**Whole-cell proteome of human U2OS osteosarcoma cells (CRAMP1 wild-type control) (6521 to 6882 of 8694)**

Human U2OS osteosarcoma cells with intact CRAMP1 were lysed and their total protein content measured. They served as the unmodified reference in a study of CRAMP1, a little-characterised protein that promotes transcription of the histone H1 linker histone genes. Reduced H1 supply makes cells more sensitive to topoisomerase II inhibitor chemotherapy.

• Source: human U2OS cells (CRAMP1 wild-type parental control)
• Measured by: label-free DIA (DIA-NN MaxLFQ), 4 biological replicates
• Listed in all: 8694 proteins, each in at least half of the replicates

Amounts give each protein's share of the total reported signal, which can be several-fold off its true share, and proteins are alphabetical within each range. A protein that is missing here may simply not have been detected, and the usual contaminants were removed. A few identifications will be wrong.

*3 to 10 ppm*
• AADAT
• ABT1
• ADCY6
• ADCY7
• ADGRB1
• ADNP2
• AGGF1
• ALG6
• ALKBH2
• ANGEL2
• ANKRD13A
• ANKRD16
• ANKRD46
• AP1S3
• AP4E1
• APAF1
• AREL1
• ARHGEF16
• ARHGEF28
• ARID4B
• ASB9
• ASXL2
• ATF2
• ATF6
• ATG12
• ATP10B
• ATPAF2
• ATRAID
• B4GALT4
• B9D1
• BAZ2A
• BBS4
• BECN1
• C15orf39
• C18orf21
• C1GALT1
• CABLES2
• CALCOCO1
• CAMSAP3
• CAPN15
• CC2D2A
• CCDC12
• CCDC59
• CCHCR1
• CD46
• CD82
• CDC6
• CDK14
• CDK17
• CDKN1A
• CENPH
• CENPS
• CENPVL3
• CERS4
• CHD9
• CHST12
• CHST3
• CHST6
• CHSY1
• CIZ1
• CLCN6
• CLEC11A
• CLIP4
• CMIP
• CNNM2
• CNOT8
• COL3A1
• COL6A3
• COMP
• CORO2A
• COX18
• COX8A
• CSPP1
• CT83
• CTSL
• CYB561
• CYP2J2
• CYP2S1
• CYP4F22
• DENND5A
• DENND6A
• DEPDC1B
• DEPDC5
• DGKE
• DHRS1
• DISP2
• DNAJC16
• DNAJC30
• DNTTIP2
• DYRK1A
• EFEMP1
• EID2
• EIF2AK3
• EPHB3
• ESS2
• ETNK1
• FAM107B
• FAM117A
• FAM118A
• FAM32A
• FAT1
• FBXL3
• FBXO5
• FCHO1
• FCHSD1
• FEM1B
• FIZ1
• FLRT3
• FOXO3
• GALM
• GALNT10
• GDPD1
• GDPD5
• GEMIN2
• GID4
• GNPTG
• GPNMB
• GRK3
• HDAC11
• HES1
• HIVEP2
• HPS1
• IFT80
• IGDCC4
• IGF2BP1
• IL13RA1
• IL17RA
• INPP5B
• INPP5J
• IPMK
• ITPRID2
• JADE1
• JRK
• KANSL1
• KAZN
• KCTD10
• KIF24
• KLHDC4
• KLHDC8B
• L3MBTL3
• L3MBTL4
• LARP1B
• LIN28B
• LIPE
• LIX1L
• LRP10
• LRP6
• LRP8
• LRRC28
• LRRC7
• LRRC8B
• LSM14A
• MAGEA6
• MANBA
• MAP3K3
• MAPK11
• MARCHF6
• MARK1
• MAST3
• MBD4
• MCUB
• MEAF6
• MEGF8
• METTL22
• MEX3C
• MFSD3
• MIER3
• MORC3
• MTERF1
• MTF2
• MTMR4
• MYBL2
• MYO5B
• MYO9A
• MYSM1
• NDUFAF5
• NEU3
• NFXL1
• NPAT
• NPHP3
• NR1D1
• NR2F6
• NUDT12
• NUFIP1
• NYNRIN
• OMA1
• OTUB2
• P3H2
• P4HTM
• PABIR1
• PANK1
• PARD6G
• PASK
• PATZ1
• PAWR
• PBX2
• PCGF3
• PCMTD1
• PCNT
• PCNX4
• PDE2A
• PEX13
• PGAP4
• PHF1
• PHF2
• PHLDA2
• PHRF1
• PI4K2B
• PIAS3
• PIAS4
• PINX1
• PITPNM1
• PLAU
• PLCB1
• PLK4
• PNMA6A
• POLR3GL
• PPCDC
• PPP1R16A
• PPP2R3A
• PRKCH
• PROSER1
• PROSER3
• PTCD2
• PTPN21
• PTPRM
• PXMP4
• PYROXD1
• RAB38
• RAB3IL1
• RALGAPA1
• RASA3
• RASAL1
• RASSF4
• RASSF5
• RASSF8
• RBM45
• RCBTB1
• RCN3
• RFWD3
• RFX7
• RFXANK
• RFXAP
• RGPD5
• RIMS4
• RINT1
• RIOK1
• RMI1
• RNASEH1
• RNF149
• RNF216
• ROR2
• RPF1
• RPL26L1
• RREB1
• RRP7A
• RRP8
• RUSC2
• S1PR2
• SCMH1
• SCN11A
• SEL1L3
• SESN1
• SGMS1
• SH3D19
• SH3RF1
• SHROOM1
• SLC19A2
• SLC25A25
• SLC25A30
• SLC25A44
• SLC27A6
• SLC30A6
• SLC66A2
• SLC6A17
• SLMAP
• SMPD2
• SMPDL3B
• SNAPC1
• SNX10
• SNX30
• SOS2
• SPAG7
• SPATA2
• SPPL2A
• SRCAP
• SSH2
• STOML1
• STON1
• SULT1A3/SULT1A4
• SYCE1
• SYN1
• SYT11
• SZRD1
• TAF8
• TAPBPL
• TBC1D25
• TBC1D2B
• TCAF2
• TCF20
• TDRKH
• TEDC2
• TENT2
• TET2
• TFPI
• TGFBR1
• THOC5
• TICRR
• TIMM10
• TMEM161A
• TMEM168
• TMEM230
• TMLHE
• TNK2
• TOR2A
• TPD52L1
• TPPP
• TPRG1L
• TRAF5
• TRAPPC14
• TRIM16
• TRIM24
• TRIM36
• TRMU
• TSKU
• TSPYL2
• TTC28
• TTC8
• TUG1
• TUSC1
• TWNK
• TYSND1
• UBAC1
• UBL7
• ULK3
• UQCC3
• UTP15
• VAMP2
• VGLL4
• VLDLR
• VWA5B2
• WDFY2
• WDR24
• WDR35
• WDR74
• XRCC3
• ZBTB43
• ZC3H12A
• ZC4H2
• ZER1
• ZFP64
• ZFP91
• ZKSCAN8
• ZNF131
• ZNF184
• ZNF385A
• ZNF407
• ZNF48
• ZNF511
• ZNF710
• ZNRF2
• ZXDC